== PP_3139 – Glycosyl transferase, group 1 family protein, Pseudomonas putida ==

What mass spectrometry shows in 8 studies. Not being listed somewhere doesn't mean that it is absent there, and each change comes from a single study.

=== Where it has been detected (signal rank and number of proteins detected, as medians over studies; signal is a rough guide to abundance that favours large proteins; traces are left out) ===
* cultured cells [#1100 of 2100 (7 studies, 920 to 1800)]

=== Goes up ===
* cells of engineered Pseudomonas putida KT2440 strains; evolved strain LSM1 vs parental strain JE3692, both in high sugar mixture medium: quantified only in Evolved sugar mix (n=4)
* Pseudomonas putida KT2440 engineered strain 2595; 48 h vs 8 h in deepwell plates: 1.5-fold (n=3)
* Pseudomonas putida KT2440 CRISPRi strains engineered for isoprenol production; CRISPRi PP_0813+PP_0814+PP_0815 vs control strain: 2-fold (n=3)

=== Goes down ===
* Pseudomonas putida KT2440 CRISPRi strains engineered for isoprenol production; CRISPRi PP_0812+PP_2136 vs control strain: 3-fold (n=3)